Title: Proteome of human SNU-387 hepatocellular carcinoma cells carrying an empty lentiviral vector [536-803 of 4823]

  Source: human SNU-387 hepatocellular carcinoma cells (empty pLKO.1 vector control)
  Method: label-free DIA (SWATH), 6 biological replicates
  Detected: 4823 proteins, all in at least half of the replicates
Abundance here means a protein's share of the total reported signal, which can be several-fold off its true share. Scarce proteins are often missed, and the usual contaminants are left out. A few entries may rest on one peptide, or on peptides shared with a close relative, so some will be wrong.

symbol,description,share (ppm)
SUMO3/SUMO2,Small ubiquitin-related modifier 3,330
RRBP1,Ribosome-binding protein 1,330
RAB11A/RAB11B,Ras-related protein Rab-11A,330
ZFR,Zinc finger RNA-binding protein,330
TPD52L2,Tumor protein D54,330
RPS2,Small ribosomal subunit protein uS5,330
MVP,Major vault protein,330
RPS24,Small ribosomal subunit protein eS24,330
HSPA4,Heat shock 70 kDa protein 4,330
DDX46,Probable ATP-dependent RNA helicase DDX46,330
GNB1/GNB2,Guanine nucleotide-binding protein G(I)/G(S)/G(T) subunit beta-1,330
HARS1,"Histidine--tRNA ligase, cytoplasmic",330
NOL6,Nucleolar protein 6,330
RPL21,Large ribosomal subunit protein eL21,330
SNRNP200,U5 small nuclear ribonucleoprotein 200 kDa helicase,330
UBE2V1/UBE2V2,Ubiquitin-conjugating enzyme E2 variant 1,330
NAP1L4,Nucleosome assembly protein 1-like 4,330
RBL1,Retinoblastoma-like protein 1,330
RAB6A,Ras-related protein Rab-6A,330
LAP3,Cytosol aminopeptidase,330
PTBP1,Polypyrimidine tract-binding protein 1,330
UGDH,UDP-glucose 6-dehydrogenase,330
LTA4H,Leukotriene A-4 hydrolase,330
TBCA,Tubulin-specific chaperone A,330
AKR1C3,Aldo-keto reductase family 1 member C3,330
TBC1D15,TBC1 domain family member 15,330
RPS16,Small ribosomal subunit protein uS9,320
SRP9,Signal recognition particle 9 kDa protein,320
CCT3,T-complex protein 1 subunit gamma,320
RPL9,Large ribosomal subunit protein uL6,320
PSMB1,Proteasome subunit beta type-1,320
CAVIN1,Caveolae-associated protein 1,320
GGA2,ADP-ribosylation factor-binding protein GGA2,320
SNX4,Sorting nexin-4,320
ERP29,Endoplasmic reticulum resident protein 29,320
EIF6,Eukaryotic translation initiation factor 6,320
MAVS,Mitochondrial antiviral-signaling protein,320
GSTA1,Glutathione S-transferase A1,320
NUFIP2,FMR1-interacting protein NUFIP2,320
FARSA,Phenylalanine--tRNA ligase alpha subunit,320
ACLY,ATP-citrate synthase,320
DCTN4,Dynactin subunit 4,320
DHX9,ATP-dependent RNA helicase A,320
SEC63,Translocation protein SEC63 homolog,320
PYGL/PYGB/PYGM,"Glycogen phosphorylase, liver form",320
NNT,"NAD(P) transhydrogenase, mitochondrial",320
EIF4G2,Eukaryotic translation initiation factor 4 gamma 2,320
RAB7A,Ras-related protein Rab-7a,320
AKR1C2,Aldo-keto reductase family 1 member C2,320
GOT2,"Aspartate aminotransferase, mitochondrial",310
COTL1,Coactosin-like protein,310
PSMB5,Proteasome subunit beta type-5,310
COPS4,COP9 signalosome complex subunit 4,310
PSMD6,26S proteasome non-ATPase regulatory subunit 6,310
KIF4A,Chromosome-associated kinesin KIF4A,310
PRPS2/PRPS1,Ribose-phosphate pyrophosphokinase 2,310
SMC4,Structural maintenance of chromosomes protein 4,310
PI4KA,Phosphatidylinositol 4-kinase alpha,310
FSCN1,Fascin,310
HSPA4L/HSPH1,Heat shock 70 kDa protein 4L,310
KYAT3,Kynurenine--oxoglutarate transaminase 3,310
PCYT1A,Choline-phosphate cytidylyltransferase A,310
EPHB2,Ephrin type-B receptor 2,310
GCN1,Stalled ribosome sensor GCN1,310
IDI1,Isopentenyl-diphosphate Delta-isomerase 1,310
MMUT,"Methylmalonyl-CoA mutase, mitochondrial",310
COPG1,Coatomer subunit gamma-1,310
AIFM1,"Apoptosis-inducing factor 1, mitochondrial",310
HIP1,Huntingtin-interacting protein 1,310
CLIC4,Chloride intracellular channel protein 4,310
PA2G4,Proliferation-associated protein 2G4,310
ECHS1,"Enoyl-CoA hydratase, mitochondrial",310
TES,Testin,310
AP2M1,AP-2 complex subunit mu,310
MYO18B,Unconventional myosin-XVIIIb,300
DARS1,"Aspartate--tRNA ligase, cytoplasmic",300
CRY1/CRY2,Cryptochrome-1,300
SERPINB2,Plasminogen activator inhibitor 2,300
CPNE1,Copine-1,300
SNRPD3,Small nuclear ribonucleoprotein Sm D3,300
SRP72,Signal recognition particle subunit SRP72,300
PDCD6IP,Programmed cell death 6-interacting protein,300
RBM3,RNA-binding protein 3,300
SEPTIN2,Septin-2,300
RARS1,"Arginine--tRNA ligase, cytoplasmic",300
CAT,Catalase,300
CDC42BPA,Serine/threonine-protein kinase MRCK alpha,300
FAT2,Protocadherin Fat 2,300
SERBP1,SERPINE1 mRNA-binding protein 1,300
PHB1,Prohibitin 1,300
DPP3,Dipeptidyl peptidase 3,300
UBR4,E3 ubiquitin-protein ligase UBR4,300
ESYT2,Extended synaptotagmin-2,300
SF3B4,Splicing factor 3B subunit 4,300
MAP2,Microtubule-associated protein 2,300
RNH1,Ribonuclease inhibitor,290
LARS1,"Leucine--tRNA ligase, cytoplasmic",290
COL6A3,Collagen alpha-3(VI) chain,290
H2AZ1/H2AZ2,Histone H2A.Z,290
TPM4,Tropomyosin alpha-4 chain,290
SLC7A5,Large neutral amino acids transporter small subunit 1,290
TUFM,"Elongation factor Tu, mitochondrial",290
STUB1,E3 ubiquitin-protein ligase CHIP,290
DLG1,Disks large homolog 1,290
RPL13A,Large ribosomal subunit protein uL13,290
WASHC5,WASH complex subunit 5,290
PDXDC1,Pyridoxal-dependent decarboxylase domain-containing protein 1,290
SUB1,Activated RNA polymerase II transcriptional coactivator p15,290
AHSA1,Activator of 90 kDa heat shock protein ATPase homolog 1,290
XRN1,5'-3' exoribonuclease 1,290
CCT8,T-complex protein 1 subunit theta,290
PRDX5,"Peroxiredoxin-5, mitochondrial",290
RPN2,Dolichyl-diphosphooligosaccharide--protein glycosyltransferase subunit 2,290
CTNNA1,Catenin alpha-1,290
SEPTIN9,Septin-9,290
POP7,Ribonuclease P protein subunit p20,290
ACADVL,"Very long-chain specific acyl-CoA dehydrogenase, mitochondrial",290
WASHC4,WASH complex subunit 4,290
TNKS1BP1,182 kDa tankyrase-1-binding protein,290
NIBAN2,Protein Niban 2,280
PHB2,Prohibitin-2,280
COG8,Conserved oligomeric Golgi complex subunit 8,280
ERC1,ELKS/Rab6-interacting/CAST family member 1,280
AFDN,Afadin,280
EEA1,Early endosome antigen 1,280
NMI,N-myc-interactor,280
TMED10,Transmembrane emp24 domain-containing protein 10,280
SERPINF1,Pigment epithelium-derived factor,280
RPL24,Large ribosomal subunit protein eL24,280
IL1RAP,Interleukin-1 receptor accessory protein,280
PSMA6,Proteasome subunit alpha type-6,280
XRCC6,X-ray repair cross-complementing protein 6,280
GOLGA4,Golgin subfamily A member 4,280
MDH1,"Malate dehydrogenase, cytoplasmic",280
RPL36,Large ribosomal subunit protein eL36,280
CACYBP,Calcyclin-binding protein,270
HSD17B10,3-hydroxyacyl-CoA dehydrogenase type-2,270
IDH1,Isocitrate dehydrogenase [NADP] cytoplasmic,270
NAA25,"N-alpha-acetyltransferase 25, NatB auxiliary subunit",270
U2AF2,Splicing factor U2AF 65 kDa subunit,270
NHERF1,Na(+)/H(+) exchange regulatory cofactor NHE-RF1,270
UBE2L3,Ubiquitin-conjugating enzyme E2 L3,270
RNF213,E3 ubiquitin-protein ligase RNF213,270
HNRNPH3,Heterogeneous nuclear ribonucleoprotein H3,270
CCT7,T-complex protein 1 subunit eta,270
MTREX,Exosome RNA helicase MTR4,270
SPTBN1,"Spectrin beta chain, non-erythrocytic 1",270
SEPTIN7,Septin-7,270
CORO1C,Coronin-1C,270
RPL3,Large ribosomal subunit protein uL3,270
CCT6A,T-complex protein 1 subunit zeta,270
LCP1/PLS3,Plastin-2,270
MCM4,DNA replication licensing factor MCM4,270
ANXA6,Annexin A6,270
EMC2,ER membrane protein complex subunit 2,270
CD63,CD63 antigen,270
MYOF,Myoferlin,270
EPPK1/PLEC,Epiplakin,270
SEC24D,Protein transport protein Sec24D,270
ACSL4/ACSL3,Long-chain-fatty-acid--CoA ligase 4,270
RABGAP1,Rab GTPase-activating protein 1,270
LRRC40,Leucine-rich repeat-containing protein 40,270
WDR70,WD repeat-containing protein 70,270
MARCKS,Myristoylated alanine-rich C-kinase substrate,270
SORD,Sorbitol dehydrogenase,270
DNAH8,Dynein axonemal heavy chain 8,270
PRRC2C,Protein PRRC2C,270
RPS25,Small ribosomal subunit protein eS25,260
ABHD10,"Palmitoyl-protein thioesterase ABHD10, mitochondrial",260
RBMS1/RBMS3,"RNA-binding motif, single-stranded-interacting protein 1",260
DDOST,Dolichyl-diphosphooligosaccharide--protein glycosyltransferase 48 kDa subunit,260
CORO1B,Coronin-1B,260
PPP2R1A,Serine/threonine-protein phosphatase 2A 65 kDa regulatory subunit A alpha isoform,260
S100A10,Protein S100-A10,260
PDLIM5,PDZ and LIM domain protein 5,260
AMPD2,AMP deaminase 2,260
COMMD4,COMM domain-containing protein 4,260
DNAJC3,DnaJ homolog subfamily C member 3,260
COX6C,Cytochrome c oxidase subunit 6C,260
EIF3D,Eukaryotic translation initiation factor 3 subunit D,260
DUSP3,Dual specificity protein phosphatase 3,260
EDC4,Enhancer of mRNA-decapping protein 4,260
RPS15A,Small ribosomal subunit protein uS8,260
UBXN6,UBX domain-containing protein 6,260
SSR4,Translocon-associated protein subunit delta,260
DIAPH1,Protein diaphanous homolog 1,260
EDIL3,EGF-like repeat and discoidin I-like domain-containing protein 3,260
PSMC5,26S proteasome regulatory subunit 8,260
ATP5PB,"ATP synthase peripheral stalk subunit b, mitochondrial",260
RANBP2,E3 SUMO-protein ligase RanBP2,260
SLC1A4,Neutral amino acid transporter A,260
USP14,Ubiquitin carboxyl-terminal hydrolase 14,260
CTSZ,Cathepsin Z,260
TMX4,Thioredoxin-related transmembrane protein 4,260
SURF4,Surfeit locus protein 4,260
ARPC1B,Actin-related protein 2/3 complex subunit 1B,260
TPR,Nucleoprotein TPR,260
RHOC/RHOA,Rho-related GTP-binding protein RhoC,260
AP1M1,AP-1 complex subunit mu-1,260
DNAJB11,DnaJ homolog subfamily B member 11,260
TEX10,Testis-expressed protein 10,260
MYO9B,Unconventional myosin-IXb,260
ARMC9,LisH domain-containing protein ARMC9,260
STMN1,Stathmin,260
SLC1A5,Neutral amino acid transporter B(0),260
CAPN2,Calpain-2 catalytic subunit,250
VARS1,Valine--tRNA ligase,250
TUBB3,Tubulin beta-3 chain,250
PPP1CC/PPP1CA/PPP1CB,Serine/threonine-protein phosphatase PP1-gamma catalytic subunit,250
PSMA4,Proteasome subunit alpha type-4,250
RPLP1,Large ribosomal subunit protein P1,250
CLINT1,Clathrin interactor 1,250
MAGED2/MAGED1,Melanoma-associated antigen D2,250
UBE2I,SUMO-conjugating enzyme UBC9,250
HNRNPL,Heterogeneous nuclear ribonucleoprotein L,250
SNTA1,Alpha-1-syntrophin,250
ZMYND8,MYND-type zinc finger-containing chromatin reader ZMYND8,250
TRAP1,"Heat shock protein 75 kDa, mitochondrial",250
ITGA2,Integrin alpha-2,250
CMPK1,UMP-CMP kinase,250
APPL1,DCC-interacting protein 13-alpha,250
RPL32,Large ribosomal subunit protein eL32,250
ILVBL,2-hydroxyacyl-CoA lyase 2,250
MGST1,Microsomal glutathione S-transferase 1,250
TGM2,Protein-glutamine gamma-glutamyltransferase 2,250
CHERP,Calcium homeostasis endoplasmic reticulum protein,250
HDAC6,Protein deacetylase HDAC6,250
GART,Trifunctional purine biosynthetic protein adenosine-3,250
FKBP4,Peptidyl-prolyl cis-trans isomerase FKBP4,250
PPP1R18,Phostensin,250
SLC2A1,"Solute carrier family 2, facilitated glucose transporter member 1",250
DDX21,Nucleolar RNA helicase 2,250
SAMM50,Sorting and assembly machinery component 50 homolog,250
SHC1,SHC-transforming protein 1,250
UEVLD,Ubiquitin-conjugating enzyme E2 variant 3,250
PLS3,Plastin-3,250
VBP1,Prefoldin subunit 3,250
CSDE1,Cold shock domain-containing protein E1,250
GIGYF2,GRB10-interacting GYF protein 2,240
UTRN,Utrophin,240
UTP18,U3 small nucleolar RNA-associated protein 18 homolog,240
UBA6,Ubiquitin-like modifier-activating enzyme 6,240
PSMD13,26S proteasome non-ATPase regulatory subunit 13,240
TBC1D4,TBC1 domain family member 4,240
RPL34,Large ribosomal subunit protein eL34,240
MECP2,Methyl-CpG-binding protein 2,240
WDR77,Methylosome protein WDR77,240
RSF1,Remodeling and spacing factor 1,240
SLC16A3,Monocarboxylate transporter 4,240
SPTLC1,Serine palmitoyltransferase 1,240
TAB2,TGF-beta-activated kinase 1 and MAP3K7-binding protein 2,240
CNDP2,Cytosolic non-specific dipeptidase,240
PSMB2,Proteasome subunit beta type-2,240
ALAD,Delta-aminolevulinic acid dehydratase,240
ECH1,"Delta(3,5)-Delta(2,4)-dienoyl-CoA isomerase, mitochondrial",240
NUDT5,ADP-sugar pyrophosphatase,240
PRKACA/PRKACB,cAMP-dependent protein kinase catalytic subunit alpha,240
AK2,"Adenylate kinase 2, mitochondrial",240
SRA1,Steroid receptor RNA activator 1,240
ERCC6L,DNA excision repair protein ERCC-6-like,240
IGF2BP2,Insulin-like growth factor 2 mRNA-binding protein 2,240
PTGES3,Prostaglandin E synthase 3,240
TK1,"Thymidine kinase, cytosolic",240
LAMP2,Lysosome-associated membrane glycoprotein 2,240
CLPTM1,Putative lipid scramblase CLPTM1,240
NUDC,Nuclear migration protein nudC,240
OSBPL3,Oxysterol-binding protein-related protein 3,240
RAD23B,UV excision repair protein RAD23 homolog B,240